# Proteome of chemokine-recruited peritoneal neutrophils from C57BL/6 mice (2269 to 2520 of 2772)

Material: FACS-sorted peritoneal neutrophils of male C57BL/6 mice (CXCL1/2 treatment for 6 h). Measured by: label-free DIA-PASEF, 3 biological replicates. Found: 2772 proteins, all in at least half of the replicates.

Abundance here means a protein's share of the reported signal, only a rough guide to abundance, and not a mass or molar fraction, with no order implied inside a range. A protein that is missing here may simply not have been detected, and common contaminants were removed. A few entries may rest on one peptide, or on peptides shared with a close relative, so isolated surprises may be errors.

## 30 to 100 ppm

| gene | protein name |
| --- | --- |
| Aak1 | AP2-associated protein kinase 1 |
| Acad11 | Acyl-CoA dehydrogenase family member 11 |
| Acot13 | Acyl-coenzyme A thioesterase 13 |
| Acox1 | Peroxisomal acyl-coenzyme A oxidase 1 |
| Actr10 | Actin-related protein 10 |
| Adam8 | Disintegrin and metalloproteinase domain-containing protein 8 |
| Ak4 | Adenylate kinase 4, mitochondrial |
| Akna | Microtubule organization protein AKNA |
| Anks1a | Ankyrin repeat and SAM domain-containing protein 1A |
| Antxr2 | Anthrax toxin receptor 2 |
| Apoa2 | Apolipoprotein A-II |
| Appl1 | DCC-interacting protein 13-alpha |
| Arpc1a | Actin-related protein 2/3 complex subunit 1A |
| Atp13a1 | Endoplasmic reticulum transmembrane helix translocase |
| Atp1b3 | Sodium/potassium-transporting ATPase subunit beta-3 |
| Atp6v0a2 | V-type proton ATPase 116 kDa subunit a 2 |
| Aup1 | Lipid droplet-regulating VLDL assembly factor AUP1 |
| Bag2 | BAG family molecular chaperone regulator 2 |
| Banp | Protein BANP |
| Bnip2/Atcay | BCL2/adenovirus E1B 19 kDa protein-interacting protein 2 |
| Brix1 | Ribosome biogenesis protein BRX1 homolog |
| Brpf1 | Peregrin |
| C1qbp | Complement component 1 Q subcomponent-binding protein, mitochondrial |
| Cavin1 | Caveolae-associated protein 1 |
| Cd101 | Immunoglobulin superfamily member 2 |
| Cd300lf | CMRF35-like molecule 1 |
| Cdkn2b | Cyclin-dependent kinase 4 inhibitor B |
| Cep164 | Centrosomal protein of 164 kDa |
| Cep290 | Centrosomal protein of 290 kDa |
| Chid1 | Chitinase domain-containing protein 1 |
| Chkb | Choline/ethanolamine kinase |
| Chmp2a | Charged multivesicular body protein 2a |
| Chp1 | Calcineurin B homologous protein 1 |
| Cisd1 | CDGSH iron-sulfur domain-containing protein 1 |
| Cisd2 | CDGSH iron-sulfur domain-containing protein 2 |
| Clec4a | C-type lectin domain family 4 member A |
| Clec7a | C-type lectin domain family 7 member A |
| Commd3 | COMM domain-containing protein 3 |
| Commd8 | COMM domain-containing protein 8 |
| Cops3 | COP9 signalosome complex subunit 3 |
| Ctdsp1 | Carboxy-terminal domain RNA polymerase II polypeptide A small phosphatase 1 |
| Cxcr2 | C-X-C chemokine receptor type 2 |
| Dctn3 | Dynactin subunit 3 |
| Dhrs9 | Dehydrogenase/reductase SDR family member 9 |
| Dlg2 | Disks large homolog 2 |
| Dnm3 | Dynamin-3 |
| Dpp9 | Dipeptidyl peptidase 9 |
| Dpysl3 | Dihydropyrimidinase-related protein 3 |
| Dr1 | Protein Dr1 |
| Ehd4 | EH domain-containing protein 4 |
| Eif2b2 | Translation initiation factor eIF2B subunit beta |
| Emc1 | ER membrane protein complex subunit 1 |
| Ephx1 | Epoxide hydrolase 1 |
| Erg | Transcriptional regulator ERG |
| Exoc4 | Exocyst complex component 4 |
| Exosc2 | Exosome complex component RRP4 |
| Fabp7 | Fatty acid-binding protein, brain |
| Fbxo30 | F-box only protein 30 |
| Fbxo6 | F-box only protein 6 |
| Fcn2 | Ficolin-2 |
| Fgd4 | FYVE, RhoGEF and PH domain-containing protein 4 |
| Fgg | Fibrinogen gamma chain |
| Fhl3 | Four and a half LIM domains protein 3 |
| Fip1l1 | Pre-mRNA 3'-end-processing factor FIP1 |
| Flad1 | FAD synthase |
| Fscn1 | Fascin |
| G3bp2 | Ras GTPase-activating protein-binding protein 2 |
| Galnt1 | Polypeptide N-acetylgalactosaminyltransferase 1 |
| Gas7 | Growth arrest-specific protein 7 |
| Gatm | Glycine amidinotransferase, mitochondrial |
| Gcdh | Glutaryl-CoA dehydrogenase, mitochondrial |
| Glmn | Glomulin |
| Gpsm3 | G-protein-signaling modulator 3 |
| Grn | Progranulin |
| Gxylt1 | Glucoside xylosyltransferase 1 |
| H2 | MHC class I antigen |
| Hdhd2 | Haloacid dehalogenase-like hydrolase domain-containing protein 2 |
| Hps3 | BLOC-2 complex member HPS3 |
| Ifnar2 | Interferon alpha/beta receptor 2 |
| Igfbp4 | Insulin-like growth factor-binding protein 4 |
| Il1rap | Interleukin-1 receptor accessory protein |
| Il1rn | Interleukin-1 receptor antagonist protein |
| Ilvbl | 2-hydroxyacyl-CoA lyase 2 |
| Isg15 | Ubiquitin-like protein ISG15 |
| Lmtk2 | Serine/threonine-protein kinase LMTK2 |
| Loxl3 | Lysyl oxidase homolog |
| Lpar1 | Lysophosphatidic acid receptor 1 |
| Lsm14a | Protein LSM14 homolog A |
| Lsm6 | U6 snRNA-associated Sm-like protein LSm6 |
| M6pr | Cation-dependent mannose-6-phosphate receptor |
| Mapkapk2 | MAP kinase-activated protein kinase 2 |
| Mapkapk5 | MAP kinase-activated protein kinase 5 |
| Med15 | Mediator of RNA polymerase II transcription subunit 15 |
| Mfap1a/Mfap1b | Microfibrillar-associated protein 1A |
| Mia3 | Transport and Golgi organization protein 1 homolog |
| Mlst8 | Target of rapamycin complex subunit LST8 |
| Mmut | Methylmalonyl-CoA mutase, mitochondrial |
| Mov10 | Putative helicase MOV-10 |
| Mrps6 | Small ribosomal subunit protein bS6m |
| Mx2 | Interferon-induced GTP-binding protein Mx2 |
| Nadk2 | NAD kinase 2, mitochondrial |
| Ncor1 | Nuclear receptor corepressor 1 |
| Nelfb | Negative elongation factor B |
| Nfu1 | NFU1 iron-sulfur cluster scaffold homolog, mitochondrial |
| Nif3l1 | NIF3-like protein 1 |
| Npl | N-acetylneuraminate lyase |
| Nqo1 | NAD(P)H dehydrogenase [quinone] 1 |
| Nup43 | Nucleoporin Nup43 |
| Nup54 | Nuclear pore complex protein Nup54 |
| Or5k16 | Olfactory receptor |
| Parg | Poly(ADP-ribose) glycohydrolase |
| Pbdc1 | Protein PBDC1 |
| Pcyox1l | Prenylcysteine oxidase 1-like |
| Pebp1 | Phosphatidylethanolamine-binding protein 1 |
| Phpt1 | 14 kDa phosphohistidine phosphatase |
| Phyhip | Phytanoyl-CoA hydroxylase-interacting protein |
| Pi4ka | Phosphatidylinositol 4-kinase alpha |
| Pigt | GPI-anchor transamidase component PIGT |
| Pik3cg | Phosphatidylinositol 4,5-bisphosphate 3-kinase catalytic subunit gamma isoform |
| Pin1 | Peptidyl-prolyl cis-trans isomerase NIMA-interacting 1 |
| Pira4 | PIRA4 |
| Plxnc1 | Plexin-C1 |
| Pnpla7 | Patatin-like phospholipase domain-containing protein 7 |
| Polr2j | DNA-directed RNA polymerase II subunit RPB11 |
| Ppat | Amidophosphoribosyltransferase |
| Ppp1r9b | Neurabin-2 |
| Ppp2r5e | Serine/threonine-protein phosphatase 2A 56 kDa regulatory subunit epsilon isoform |
| Ppp4r1 | Serine/threonine-protein phosphatase 4 regulatory subunit 1 |
| Ppp4r3a | Serine/threonine-protein phosphatase 4 regulatory subunit 3A |
| Ppp6r2 | Serine/threonine-protein phosphatase 6 regulatory subunit 2 |
| Ppp6r3 | Serine/threonine-protein phosphatase 6 regulatory subunit 3 |
| Ppt1 | Palmitoyl-protein thioesterase 1 |
| Prc1 | Protein regulator of cytokinesis 1 |
| Prkdc | DNA-dependent protein kinase catalytic subunit |
| Prpf3 | U4/U6 small nuclear ribonucleoprotein Prp3 |
| Prune1 | Exopolyphosphatase PRUNE1 |
| Psmb6 | Proteasome subunit beta type-6 |
| Psmd9 | 26S proteasome non-ATPase regulatory subunit 9 |
| Ptgr3 | Prostaglandin reductase-3 |
| Ptpn18 | Tyrosine-protein phosphatase non-receptor type 18 |
| Qsox1 | Sulfhydryl oxidase 1 |
| Rab3gap2 | Rab3 GTPase-activating protein non-catalytic subunit |
| Ranbp3 | Ran-binding protein 3 |
| Rbbp6 | E3 ubiquitin-protein ligase RBBP6 |
| Rbx1 | E3 ubiquitin-protein ligase RBX1 |
| Rchy1 | RING finger and CHY zinc finger domain-containing protein 1 |
| Rdh14 | Retinol dehydrogenase 14 |
| Rfc1 | Replication factor C subunit 1 |
| Rfc5 | Replication factor C subunit 5 |
| Rgs18 | Regulator of G-protein signaling 18 |
| Rhob | Rho-related GTP-binding protein RhoB |
| Rpa1 | Replication protein A 70 kDa DNA-binding subunit |
| Rpl15 | Large ribosomal subunit protein eL15 |
| Rps24 | Small ribosomal subunit protein eS24 |
| Samsn1 | SAM domain-containing protein SAMSN-1 |
| Scyl2 | SCY1-like protein 2 |
| Sdf2 | Stromal cell-derived factor 2 |
| Sec23ip | SEC23-interacting protein |
| Sfn | 14-3-3 protein sigma |
| Sgk3 | Serine/threonine-protein kinase Sgk3 |
| Sirt2 | NAD-dependent protein deacetylase sirtuin-2 |
| Slc25a1 | Tricarboxylate transport protein, mitochondrial |
| Slc4a2 | Anion exchange protein 2 |
| Snx4 | Sorting nexin-4 |
| Sort1 | Sortilin |
| Sparc | SPARC |
| Specc1 | Cytospin-B |
| Ssna1 | Microtubule nucleation factor SSNA1 |
| Stat5a | Signal transducer and activator of transcription 5A |
| Stk17b | Serine/threonine-protein kinase 17B |
| Sun1 | SUN domain-containing protein 1 |
| Supt6h | Transcription elongation factor SPT6 |
| Taf10 | Transcription initiation factor TFIID subunit 10 |
| Tbl2 | Transducin beta-like protein 2 |
| Tfeb | Transcription factor EB |
| Tmbim6 | Bax inhibitor 1 |
| Tmcc1 | Transmembrane and coiled-coil domains protein 1 |
| Tmed2 | Transmembrane emp24 domain-containing protein 2 |
| Tmem214 | Transmembrane protein 214 |
| Tmprss13 | Transmembrane protease serine 13 |
| Tnfaip2 | Tumor necrosis factor alpha-induced protein 2 |
| Tnpo2 | Transportin-2 |
| Tradd | Tumor necrosis factor receptor type 1-associated DEATH domain protein |
| Trappc4 | Trafficking protein particle complex subunit 4 |
| Trappc9 | Trafficking protein particle complex subunit 9 |
| Trnt1 | CCA tRNA nucleotidyltransferase 1, mitochondrial |
| Trpv1 | Transient receptor potential cation channel subfamily V member 1 |
| Tspan14 | Tetraspanin-14 |
| Ttll12 | Tubulin--tyrosine ligase-like protein 12 |
| Ttn | Titin |
| Tuba8 | Tubulin alpha-8 chain |
| Ube2q1 | Ubiquitin-conjugating enzyme E2 Q1 |
| Ufl1 | E3 UFM1-protein ligase 1 |
| Vac14 | Protein VAC14 homolog |
| Vkorc1l1 | Vitamin K epoxide reductase complex subunit 1-like protein 1 |
| Vps39 | Vam6/Vps39-like protein |
| Wapl | Wings apart-like protein homolog |
| Wdr37 | WD repeat-containing protein 37 |
| Xiap | E3 ubiquitin-protein ligase XIAP |
| Xpo5 | Exportin-5 |
| Xpo7 | Exportin-7 |
| Zc3h14 | Zinc finger CCCH domain-containing protein 14 |
| Zfp36l2 | mRNA decay activator protein ZFP36L2 |
| Zfp871 | Zinc finger protein 871 |
| Zmym4 | Zinc finger MYM-type protein 4 |
| Zyg11b | Protein zyg-11 homolog B |
| Zzef1 | Zinc finger ZZ-type and EF-hand domain-containing protein 1 |

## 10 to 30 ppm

| gene | description |
| --- | --- |
| Adam17 | Disintegrin and metalloproteinase domain-containing protein 17 |
| Ank1 | Ankyrin-1 |
| Arhgef12 | Rho guanine nucleotide exchange factor 12 |
| Basp1 | Brain acid soluble protein 1 |
| Birc6 | Dual E2 ubiquitin-conjugating enzyme/E3 ubiquitin-protein ligase BIRC6 |
| Brcc3 | Lys-63-specific deubiquitinase BRCC36 |
| Ccz1 | Vacuolar fusion protein CCZ1 homolog |
| Cd48 | CD48 antigen |
| Cd84 | SLAM family member 5 |
| Cdk12 | Cyclin-dependent kinase 12 |
| Cep97 | Centrosomal protein of 97 kDa |
| Cfb | Complement factor B |
| Chrac1 | Chromatin accessibility complex protein 1 |
| Cul4a | Cullin-4A |
| Dcp1a | mRNA-decapping enzyme 1A |
| Eefsec | Selenocysteine-specific elongation factor |
| Ep300/Crebbp | Histone acetyltransferase p300 |
| Exosc10 | Exosome complex component 10 |
| Fech | Ferrochelatase, mitochondrial |
| Gata3 | Trans-acting T-cell-specific transcription factor GATA-3 |
| Gstp3 | Glutathione S-transferase |
| Hmcn1 | Hemicentin-1 |
| Impa2 | Inositol monophosphatase 2 |
| Impdh1 | Inosine-5'-monophosphate dehydrogenase 1 |
| Kat7 | Histone acetyltransferase KAT7 |
| Lamtor5 | Ragulator complex protein LAMTOR5 |
| Mbd2 | Methyl-CpG-binding domain protein 2 |
| Mgll | Monoglyceride lipase |
| Ndufs5 | NADH dehydrogenase [ubiquinone] iron-sulfur protein 5 |
| Pdcl3 | Phosducin-like protein 3 |
| Plod2 | Procollagen-lysine,2-oxoglutarate 5-dioxygenase 2 |
| Prkab1 | 5'-AMP-activated protein kinase subunit beta-1 |
| Rasa3 | Ras GTPase-activating protein 3 |
| Rbm26 | RNA-binding protein 26 |
| Rcor1 | REST corepressor 1 |
| Rer1 | Protein RER1 |
| Rnf141 | RING finger protein 141 |
| Rock2 | Rho-associated protein kinase 2 |
| Sec63 | Translocation protein SEC63 homolog |
| Snrpe | Small nuclear ribonucleoprotein E |
| Srprb | Signal recognition particle receptor subunit beta |
| Taf6 | Transcription initiation factor TFIID subunit 6 |
| Thoc2 | THO complex subunit 2 |
| Ttc7b | Tetratricopeptide repeat protein 7B |
| Ttll9 | Probable tubulin polyglutamylase TTLL9 |